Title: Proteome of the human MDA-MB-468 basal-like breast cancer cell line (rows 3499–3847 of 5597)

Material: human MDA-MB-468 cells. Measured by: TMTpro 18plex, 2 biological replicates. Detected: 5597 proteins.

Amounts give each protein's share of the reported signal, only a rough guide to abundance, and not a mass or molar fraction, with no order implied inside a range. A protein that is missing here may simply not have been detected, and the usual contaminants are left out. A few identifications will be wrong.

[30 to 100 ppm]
- ABAT 4-aminobutyrate aminotransferase, mitochondrial [P80404]
- ABHD16A Phosphatidylserine lipase ABHD16A [O95870]
- ABLIM3 Actin-binding LIM protein 3 [O94929]
- ACAD10 Acyl-CoA dehydrogenase family member 10 [Q6JQN1]
- ACOT8 Acyl-coenzyme A thioesterase 8 [O14734]
- ACTR6 Actin-related protein 6 [Q9GZN1]
- ADCY3 Adenylate cyclase type 3 [O60266]
- ADIRF Adipogenesis regulatory factor [Q15847]
- ADNP2 Activity-dependent neuroprotector homeobox protein 2 [Q6IQ32]
- AFAP1 Actin filament-associated protein 1 [Q8N556]
- AGO1 Protein argonaute-1 [Q9UL18]
- AGRN Agrin [O00468]
- AIDA Axin interactor, dorsalization-associated protein [Q96BJ3]
- AJUBA LIM domain-containing protein ajuba [Q96IF1]
- AKAP1 A-kinase anchor protein 1, mitochondrial [Q92667]
- ALG5 Dolichyl-phosphate beta-glucosyltransferase [Q9Y673]
- ANAPC2 Anaphase-promoting complex subunit 2 [Q9UJX6]
- ANKZF1 tRNA endonuclease ANKZF1 [Q9H8Y5]
- AP4E1 AP-4 complex subunit epsilon-1 [Q9UPM8]
- APPL1 DCC-interacting protein 13-alpha [Q9UKG1]
- ARB2A Cotranscriptional regulator ARB2A [Q8WUF8]
- ARHGEF10 Rho guanine nucleotide exchange factor 10 [O15013]
- ARHGEF11 Rho guanine nucleotide exchange factor 11 [O15085]
- ARHGEF28 Rho guanine nucleotide exchange factor 28 [Q8N1W1]
- ARID1B AT-rich interactive domain-containing protein 1B [Q8NFD5]
- ARID2 AT-rich interactive domain-containing protein 2 [Q68CP9]
- ARIH1 E3 ubiquitin-protein ligase ARIH1 [Q9Y4X5]
- ARL6IP5 PRA1 family protein 3 [O75915]
- ARMC8 Armadillo repeat-containing protein 8 [Q8IUR7]
- ASAP1 Arf-GAP with SH3 domain, ANK repeat and PH domain-containing protein 1 [Q9ULH1]
- ATP5IF1 ATPase inhibitor, mitochondrial [Q9UII2]
- ATP6V1F V-type proton ATPase subunit F [Q16864]
- ATP7A Copper-transporting ATPase 1 [Q04656]
- ATPAF1 ATP synthase mitochondrial F1 complex assembly factor 1 [Q5TC12]
- BAG3 BAG family molecular chaperone regulator 3 [O95817]
- BCAP29 B-cell receptor-associated protein 29 [Q9UHQ4]
- BCAR1 Breast cancer anti-estrogen resistance protein 1 [P56945]
- BCAR3 Breast cancer anti-estrogen resistance protein 3 [O75815]
- BIRC5 Baculoviral IAP repeat-containing protein 5 [O15392]
- BLOC1S1 Biogenesis of lysosome-related organelles complex 1 subunit 1 [P78537]
- BRD9 Bromodomain-containing protein 9 [Q9H8M2]
- BSDC1 BSD domain-containing protein 1 [Q9NW68]
- BSG Basigin [P35613]
- BSPRY B box and SPRY domain-containing protein [Q5W0U4]
- BUB1B Mitotic checkpoint serine/threonine-protein kinase BUB1 beta [O60566]
- C6orf132 Uncharacterized protein C6orf132 [Q5T0Z8]
- CASP4 Caspase-4 [P49662]
- CBR4 3-oxoacyl-[acyl-carrier-protein] reductase [Q8N4T8]
- CBX1 Chromobox protein homolog 1 [P83916]
- CBX8 Chromobox protein homolog 8 [Q9HC52]
- CCDC12 Coiled-coil domain-containing protein 12 [Q8WUD4]
- CCNA2 Cyclin-A2 [P20248]
- CDC34 Ubiquitin-conjugating enzyme E2 R1 [P49427]
- CDH1 Cadherin-1 [P12830]
- CDK5RAP1 Mitochondrial tRNA methylthiotransferase CDK5RAP1 [Q96SZ6]
- CDK9 Cyclin-dependent kinase 9 [P50750]
- CEMIP2 Cell surface hyaluronidase CEMIP2 [Q9UHN6]
- CENPC Centromere protein C [Q03188]
- CES2 Cocaine esterase [O00748]
- CHD2 Chromodomain-helicase-DNA-binding protein 2 [O14647]
- CIAO3 Cytosolic iron-sulfur assembly component 3 [Q9H6Q4]
- CIC Protein capicua homolog [Q96RK0]
- CLEC16A Protein CLEC16A [Q2KHT3]
- CLNS1A Methylosome subunit pICln [P54105]
- CLTB Clathrin light chain B [P09497]
- CLU Clusterin [P10909]
- CMTR1 Cap-specific mRNA (nucleoside-2'-O-)-methyltransferase 1 [Q8N1G2]
- CNNM4 Metal transporter CNNM4 [Q6P4Q7]
- COBLL1 Cordon-bleu protein-like 1 [Q53SF7]
- COG6 Conserved oligomeric Golgi complex subunit 6 [Q9Y2V7]
- COG8 Conserved oligomeric Golgi complex subunit 8 [Q96MW5]
- COMMD2 COMM domain-containing protein 2 [Q86X83]
- COMMD4 COMM domain-containing protein 4 [Q9H0A8]
- COPS7B COP9 signalosome complex subunit 7b [Q9H9Q2]
- COQ3 Ubiquinone biosynthesis O-methyltransferase, mitochondrial [Q9NZJ6]
- CPEB4 Cytoplasmic polyadenylation element-binding protein 4 [Q17RY0]
- CROT Peroxisomal carnitine O-octanoyltransferase [Q9UKG9]
- CSTF2 Cleavage stimulation factor subunit 2 [P33240]
- CTDP1 RNA polymerase II subunit A C-terminal domain phosphatase [Q9Y5B0]
- CWC27 Spliceosome-associated protein CWC27 homolog [Q6UX04]
- DAXX Death domain-associated protein 6 [Q9UER7]
- DAZAP1 DAZ-associated protein 1 [Q96EP5]
- DCTD Deoxycytidylate deaminase [P32321]
- DDX19B ATP-dependent RNA helicase DDX19B [Q9UMR2]
- DENND4B DENN domain-containing protein 4B [O75064]
- DHRS7 Dehydrogenase/reductase SDR family member 7 [Q9Y394]
- DIP2C Disco-interacting protein 2 homolog C [Q9Y2E4]
- DNAJC19 Mitochondrial import inner membrane translocase subunit TIM14 [Q96DA6]
- DNAJC21 DnaJ homolog subfamily C member 21 [Q5F1R6]
- DPP7 Dipeptidyl peptidase 2 [Q9UHL4]
- DTX3L E3 ubiquitin-protein ligase DTX3L [Q8TDB6]
- DYNLL1 Dynein light chain 1, cytoplasmic [P63167]
- DYRK1A Dual specificity tyrosine-phosphorylation-regulated kinase 1A [Q13627]
- EFHD2 EF-hand domain-containing protein D2 [Q96C19]
- EGLN1 Egl nine homolog 1 [Q9GZT9]
- EHMT1 Histone-lysine N-methyltransferase EHMT1 [Q9H9B1]
- EIF4ENIF1 Eukaryotic translation initiation factor 4E transporter [Q9NRA8]
- EIPR1 EARP and GARP complex-interacting protein 1 [Q53HC9]
- ELF3 ETS-related transcription factor Elf-3 [P78545]
- ELP3 Elongator complex protein 3 [Q9H9T3]
- ELP6 Elongator complex protein 6 [Q0PNE2]
- EMC7 Endoplasmic reticulum membrane protein complex subunit 7 [Q9NPA0]
- EML2 Echinoderm microtubule-associated protein-like 2 [O95834]
- ENOPH1 Enolase-phosphatase E1 [Q9UHY7]
- ENTPD6 Ectonucleoside triphosphate diphosphohydrolase 6 [O75354]
- ENY2 Transcription and mRNA export factor ENY2 [Q9NPA8]
- FAF2 FAS-associated factor 2 [Q96CS3]
- FAM120C Constitutive coactivator of PPAR-gamma-like protein 2 [Q9NX05]
- FAM162A Protein FAM162A [Q96A26]
- FBLIM1 Filamin-binding LIM protein 1 [Q8WUP2]
- FBXO3 F-box only protein 3 [Q9UK99]
- FBXO30 F-box only protein 30 [Q8TB52]
- FBXO38 F-box only protein 38 [Q6PIJ6]
- FKBP9 Peptidyl-prolyl cis-trans isomerase FKBP9 [O95302]
- FXR2 RNA-binding protein FXR2 [P51116]
- GINS3 DNA replication complex GINS protein PSF3 [Q9BRX5]
- GLYR1 Cytokine-like nuclear factor N-PAC [Q49A26]
- GNB1 Guanine nucleotide-binding protein G(I)/G(S)/G(T) subunit beta-1 [P62873]
- GOLPH3L Golgi phosphoprotein 3-like [Q9H4A5]
- GSK3A Glycogen synthase kinase-3 alpha [P49840]
- GSTCD Glutathione S-transferase C-terminal domain-containing protein [Q8NEC7]
- HDHD2 Haloacid dehalogenase-like hydrolase domain-containing protein 2 [Q9H0R4]
- HGH1 Protein HGH1 homolog [Q9BTY7]
- HGS Hepatocyte growth factor-regulated tyrosine kinase substrate [O14964]
- HINT2 Adenosine 5'-monophosphoramidase HINT2 [Q9BX68]
- HNMT Histamine N-methyltransferase [P50135]
- HNRNPH2 Heterogeneous nuclear ribonucleoprotein H2 [P55795]
- HOOK1 Protein Hook homolog 1 [Q9UJC3]
- HOOK3 Protein Hook homolog 3 [Q86VS8]
- HSD17B2 17-beta-hydroxysteroid dehydrogenase type 2 [P37059]
- IBA57 Iron-sulfur cluster assembly factor IBA57, mitochondrial [Q5T440]
- IMPA1 Inositol monophosphatase 1 [P29218]
- INO80 Chromatin-remodeling ATPase INO80 [Q9ULG1]
- INTS8 Integrator complex subunit 8 [Q75QN2]
- ITGB2 Integrin beta-2 [P05107]
- JAGN1 Protein jagunal homolog 1 [Q8N5M9]
- JMJD6 Bifunctional arginine demethylase and lysyl-hydroxylase JMJD6 [Q6NYC1]
- JUND Transcription factor JunD [P17535]
- KCTD10 BTB/POZ domain-containing adapter for CUL3-mediated RhoA degradation protein 3 [Q9H3F6]
- KCTD3 BTB/POZ domain-containing protein KCTD3 [Q9Y597]
- KIF18A Kinesin-like protein KIF18A [Q8NI77]
- KIN DNA/RNA-binding protein KIN17 [O60870]
- KMT2A Histone-lysine N-methyltransferase 2A [Q03164]
- KNL1 Outer kinetochore KNL1 complex subunit KNL1 [Q8NG31]
- LAMTOR2 Ragulator complex protein LAMTOR2 [Q9Y2Q5]
- LAMTOR5 Ragulator complex protein LAMTOR5 [O43504]
- LDLRAP1 Low density lipoprotein receptor adapter protein 1 [Q5SW96]
- LGMN Legumain [Q99538]
- LIMK2 LIM domain kinase 2 [P53671]
- LNPK Endoplasmic reticulum junction formation protein lunapark [Q9C0E8]
- LPCAT4 Lysophospholipid acyltransferase LPCAT4 [Q643R3]
- LRATD2 Protein LRATD2 [Q96KN1]
- LRRC20 Leucine-rich repeat-containing protein 20 [Q8TCA0]
- LRRFIP2 Leucine-rich repeat flightless-interacting protein 2 [Q9Y608]
- LSM12 Protein LSM12 [Q3MHD2]
- LYPLA1 Acyl-protein thioesterase 1 [O75608]
- LYSMD2 LysM and putative peptidoglycan-binding domain-containing protein 2 [Q8IV50]
- MAD1L1 Mitotic spindle assembly checkpoint protein MAD1 [Q9Y6D9]
- MAEA E3 ubiquitin-protein transferase MAEA [Q7L5Y9]
- MAN1A1 Mannosyl-oligosaccharide 1,2-alpha-mannosidase IA [P33908]
- MANBA Beta-mannosidase [O00462]
- MAP3K5 Mitogen-activated protein kinase kinase kinase 5 [Q99683]
- MAP7D3 MAP7 domain-containing protein 3 [Q8IWC1]
- MAPK3 Mitogen-activated protein kinase 3 [P27361]
- MBLAC2 Acyl-coenzyme A thioesterase MBLAC2 [Q68D91]
- MBNL1 Muscleblind-like protein 1 [Q9NR56]
- MCM3AP Germinal-center associated nuclear protein [O60318]
- MEA1 Male-enhanced antigen 1 [Q16626]
- MEAK7 MTOR-associated protein MEAK7 [Q6P9B6]
- MED12 Mediator of RNA polymerase II transcription subunit 12 [Q93074]
- MED27 Mediator of RNA polymerase II transcription subunit 27 [Q6P2C8]
- MED29 Mediator of RNA polymerase II transcription subunit 29 [Q9NX70]
- MED4 Mediator of RNA polymerase II transcription subunit 4 [Q9NPJ6]
- MEMO1 Protein MEMO1 [Q9Y316]
- METAP1 Methionine aminopeptidase 1 [P53582]
- MID1IP1 Mid1-interacting protein 1 [Q9NPA3]
- MLH1 DNA mismatch repair protein Mlh1 [P40692]
- MLYCD Malonyl-CoA decarboxylase, mitochondrial [O95822]
- MMS22L Protein MMS22-like [Q6ZRQ5]
- MPDU1 Mannose-P-dolichol utilization defect 1 protein [O75352]
- MPHOSPH6 M-phase phosphoprotein 6 [Q99547]
- MROH1 Maestro heat-like repeat-containing protein family member 1 [Q8NDA8]
- MRPL14 Large ribosomal subunit protein uL14m [Q6P1L8]
- MRPL24 Large ribosomal subunit protein uL24m [Q96A35]
- MRPS17 Small ribosomal subunit protein uS17m [Q9Y2R5]
- MRPS28 Small ribosomal subunit protein bS1m [Q9Y2Q9]
- MSL3 MSL complex subunit 3 [Q8N5Y2]
- MTIF3 Translation initiation factor IF-3, mitochondrial [Q9H2K0]
- MTMR14 Phosphatidylinositol-3,5-bisphosphate 3-phosphatase MTMR14 [Q8NCE2]
- MTX1 Metaxin-1 [Q13505]
- MYD88 Myeloid differentiation primary response protein MyD88 [Q99836]
- NDRG1 Protein NDRG1 [Q92597]
- NDUFA2 NADH dehydrogenase [ubiquinone] 1 alpha subcomplex subunit 2 [O43678]
- NDUFAF2 NADH dehydrogenase [ubiquinone] 1 alpha subcomplex assembly factor 2 [Q8N183]
- NDUFB3 NADH dehydrogenase [ubiquinone] 1 beta subcomplex subunit 3 [O43676]
- NDUFS5 NADH dehydrogenase [ubiquinone] iron-sulfur protein 5 [O43920]
- NECAP2 Adaptin ear-binding coat-associated protein 2 [Q9NVZ3]
- NEPRO Nucleolus and neural progenitor protein [Q6NW34]
- NFS1 Cysteine desulfurase [Q9Y697]
- NFU1 NFU1 iron-sulfur cluster scaffold homolog, mitochondrial [Q9UMS0]
- NGDN Neuroguidin [Q8NEJ9]
- NGLY1 Peptide-N(4)-(N-acetyl-beta-glucosaminyl)asparagine amidase [Q96IV0]
- NIPSNAP3A Protein NipSnap homolog 3A [Q9UFN0]
- NOL3 Nucleolar protein 3 [O60936]
- NOP53 Ribosome biogenesis protein NOP53 [Q9NZM5]
- NPAT Protein NPAT [Q14207]
- NPRL3 GATOR1 complex protein NPRL3 [Q12980]
- NR3C1 Glucocorticoid receptor [P04150]
- NUBP2 Cytosolic Fe-S cluster assembly factor NUBP2 [Q9Y5Y2]
- NUDT15 Nucleotide triphosphate diphosphatase NUDT15 [Q9NV35]
- NUP43 Nucleoporin Nup43 [Q8NFH3]
- ORC4 Origin recognition complex subunit 4 [O43929]
- PACSIN3 Protein kinase C and casein kinase substrate in neurons protein 3 [Q9UKS6]
- PALS2 Protein PALS2 [Q9NZW5]
- PAPSS1 Bifunctional 3'-phosphoadenosine 5'-phosphosulfate synthase 1 [O43252]
- PARD6A Partitioning defective 6 homolog alpha [Q9NPB6]
- PCCA Propionyl-CoA carboxylase alpha chain, mitochondrial [P05165]
- PCIF1 mRNA (2'-O-methyladenosine-N(6)-)-methyltransferase [Q9H4Z3]
- PCLAF PCNA-associated factor [Q15004]
- PCYT1A Choline-phosphate cytidylyltransferase A [P49585]
- PEX5 Peroxisomal targeting signal 1 receptor [P50542]
- PHLDB2 Pleckstrin homology-like domain family B member 2 [Q86SQ0]
- PHRF1 PHD and RING finger domain-containing protein 1 [Q9P1Y6]
- PI4K2B Phosphatidylinositol 4-kinase type 2-beta [Q8TCG2]
- PIEZO1 Piezo-type mechanosensitive ion channel component 1 [Q92508]
- PIGK GPI-anchor transamidase [Q92643]
- PIP5K1A Phosphatidylinositol 4-phosphate 5-kinase type-1 alpha [Q99755]
- PLA2G15 Lysosomal phospholipase A and acyltransferase [Q8NCC3]
- PLCG1 1-phosphatidylinositol 4,5-bisphosphate phosphodiesterase gamma-1 [P19174]
- PM20D2 Xaa-Arg dipeptidase [Q8IYS1]
- PMM1 Phosphomannomutase 1 [Q92871]
- PNKP Bifunctional polynucleotide phosphatase/kinase [Q96T60]
- POC1A POC1 centriolar protein homolog A [Q8NBT0]
- POLR2C DNA-directed RNA polymerase II subunit RPB3 [P19387]
- POP4 Ribonuclease P protein subunit p29 [O95707]
- PPOX Protoporphyrinogen oxidase [P50336]
- PRC1 Protein regulator of cytokinesis 1 [O43663]
- PRKAA1 5'-AMP-activated protein kinase catalytic subunit alpha-1 [Q13131]
- PRKAB1 5'-AMP-activated protein kinase subunit beta-1 [Q9Y478]
- PSAP Prosaposin [P07602]
- PSME3IP1 PSME3-interacting protein [Q9GZU8]
- PTPRK Receptor-type tyrosine-protein phosphatase kappa [Q15262]
- PXK PX domain-containing protein kinase-like protein [Q7Z7A4]
- RAB13 Ras-related protein Rab-13 [P51153]
- RAB3C Ras-related protein Rab-3C [Q96E17]
- RABGAP1L Rab GTPase-activating protein 1-like [Q5R372]
- RABGEF1 Rab5 GDP/GTP exchange factor [Q9UJ41]
- RAF1 RAF proto-oncogene serine/threonine-protein kinase [P04049]
- RALBP1 RalA-binding protein 1 [Q15311]
- RAP1A Ras-related protein Rap-1A [P62834]
- RAP2C Ras-related protein Rap-2c [Q9Y3L5]
- RBM23 Probable RNA-binding protein 23 [Q86U06]
- RBM47 RNA-binding protein 47 [A0AV96]
- RCC1L RCC1-like G exchanging factor-like protein [Q96I51]
- RCOR3 REST corepressor 3 [Q9P2K3]
- RDH13 Retinol dehydrogenase 13 [Q8NBN7]
- RFX1 MHC class II regulatory factor RFX1 [P22670]
- RHOA Transforming protein RhoA [P61586]
- RHOC Rho-related GTP-binding protein RhoC [P08134]
- RMND1 Required for meiotic nuclear division protein 1 homolog [Q9NWS8]
- RNF31 E3 ubiquitin-protein ligase RNF31 [Q96EP0]
- RPA3 Replication protein A 14 kDa subunit [P35244]
- RPS21 Small ribosomal subunit protein eS21 [P63220]
- RPS29 Small ribosomal subunit protein uS14 [P62273]
- RPUSD4 Pseudouridylate synthase RPUSD4, mitochondrial [Q96CM3]
- RRN3 RNA polymerase I-specific transcription initiation factor RRN3 [Q9NYV6]
- RRP36 Ribosomal RNA processing protein 36 homolog [Q96EU6]
- RRP8 Ribosomal RNA-processing protein 8 [O43159]
- S100A10 Protein S100-A10 [P60903]
- S100P Protein S100-P [P25815]
- SAFB2 Scaffold attachment factor B2 [Q14151]
- SAMD4A Protein Smaug homolog 1 [Q9UPU9]
- SAMHD1 Deoxynucleoside triphosphate triphosphohydrolase SAMHD1 [Q9Y3Z3]
- SENP7 Sentrin-specific protease 7 [Q9BQF6]
- SEPTIN6 Septin-6 [Q14141]
- SEPTIN8 Septin-8 [Q92599]
- SH2D4A SH2 domain-containing protein 4A [Q9H788]
- SIL1 Nucleotide exchange factor SIL1 [Q9H173]
- SIN3B Paired amphipathic helix protein Sin3b [O75182]
- SLC25A21 Mitochondrial 2-oxodicarboxylate carrier [Q9BQT8]
- SLC27A6 Long-chain fatty acid transport protein 6 [Q9Y2P4]
- SLC35A3 UDP-N-acetylglucosamine transporter [Q9Y2D2]
- SMAD2 Mothers against decapentaplegic homolog 2 [Q15796]
- SMAP Small acidic protein [O00193]
- SMG9 Nonsense-mediated mRNA decay factor SMG9 [Q9H0W8]
- SMYD5 Protein-lysine N-trimethyltransferase SMYD5 [Q6GMV2]
- SNRPC U1 small nuclear ribonucleoprotein C [P09234]
- SNX17 Sorting nexin-17 [Q15036]
- SOD1 Superoxide dismutase [Cu-Zn] [P00441]
- SPART Spartin [Q8N0X7]
- SQLE Squalene monooxygenase [Q14534]
- SRSF10 Serine/arginine-rich splicing factor 10 [O75494]
- STAMBPL1 AMSH-like protease [Q96FJ0]
- STK17B Serine/threonine-protein kinase 17B [O94768]
- STK26 Serine/threonine-protein kinase 26 [Q9P289]
- STX12 Syntaxin-12 [Q86Y82]
- STX16 Syntaxin-16 [O14662]
- SYNJ2BP Synaptojanin-2-binding protein [P57105]
- TACO1 Translational activator of cytochrome c oxidase 1 [Q9BSH4]
- TAF2 Transcription initiation factor TFIID subunit 2 [Q6P1X5]
- TAF5L TAF5-like RNA polymerase II p300/CBP-associated factor-associated factor 65 kDa subunit 5L [O75529]
- TAOK1 Serine/threonine-protein kinase TAO1 [Q7L7X3]
- TBC1D2 TBC1 domain family member 2A [Q9BYX2]
- TCEAL5 Transcription elongation factor A protein-like 5 [Q5H9L2]
- TDRKH Tudor and KH domain-containing protein [Q9Y2W6]
- TEAD1 Transcriptional enhancer factor TEF-1 [P28347]
- TEP1 Telomerase protein component 1 [Q99973]
- TERF2 Telomeric repeat-binding factor 2 [Q15554]
- TEX264 Testis-expressed protein 264 [Q9Y6I9]
- TGOLN2 Trans-Golgi network integral membrane protein 2 [O43493]
- TMED4 Transmembrane emp24 domain-containing protein 4 [Q7Z7H5]
- TMEM209 Transmembrane protein 209 [Q96SK2]
- TMSB4X Thymosin beta-4 [P62328]
- TMX4 Thioredoxin-related transmembrane protein 4 [Q9H1E5]
- TOMM20 Mitochondrial import receptor subunit TOM20 homolog [Q15388]
- TPM2 Tropomyosin beta chain [P07951]
- TPM3 Tropomyosin alpha-3 chain [P06753]
- TPP1 Tripeptidyl-peptidase 1 [O14773]
- TRADD Tumor necrosis factor receptor type 1-associated DEATH domain protein [Q15628]
- TRIM65 E3 ubiquitin-protein ligase TRIM65 [Q6PJ69]
- TRIP6 Thyroid receptor-interacting protein 6 [Q15654]
- TRMT11 tRNA (guanine(10)-N(2))-methyltransferase TRMT11 [Q7Z4G4]
- TRMT112 Multifunctional methyltransferase subunit TRM112-like protein [Q9UI30]
- TTC27 Tetratricopeptide repeat protein 27 [Q6P3X3]
- TTC5 Tetratricopeptide repeat protein 5 [Q8N0Z6]
- TTPAL Alpha-tocopherol transfer protein-like [Q9BTX7]
- TXNRD3 Thioredoxin reductase 3 [Q86VQ6]
- UTP3 Something about silencing protein 10 [Q9NQZ2]
- VMA22 Vacuolar ATPase assembly protein VMA22 [Q96NT0]
- WARS2 Tryptophan--tRNA ligase, mitochondrial [Q9UGM6]
- WBP2 WW domain-binding protein 2 [Q969T9]
- WDFY1 WD repeat and FYVE domain-containing protein 1 [Q8IWB7]
- WDR41 WD repeat-containing protein 41 [Q9HAD4]
- WDR47 WD repeat-containing protein 47 [O94967]
- WDR59 GATOR2 complex protein WDR59 [Q6PJI9]
- WDR76 WD repeat-containing protein 76 [Q9H967]
- XPO6 Exportin-6 [Q96QU8]
- XXYLT1 Xyloside xylosyltransferase 1 [Q8NBI6]
- YBX1 Y-box-binding protein 1 [P67809]
- YTHDF3 YTH domain-containing family protein 3 [Q7Z739]
- ZC3H7B Zinc finger CCCH domain-containing protein 7B [Q9UGR2]
- ZDHHC13 Palmitoyltransferase ZDHHC13 [Q8IUH4]
- ZFX Zinc finger X-chromosomal protein [P17010]
- ZMAT2 Zinc finger matrin-type protein 2 [Q96NC0]
- ZNF320 Zinc finger protein 320 [A2RRD8]
- ZNF574 Zinc finger protein 574 [Q6ZN55]
- ZNF827 Zinc finger protein 827 [Q17R98]
- ZRANB2 Zinc finger Ran-binding domain-containing protein 2 [O95218]
- ZWINT Outer kinetochore KNL1 complex subunit ZWINT [O95229]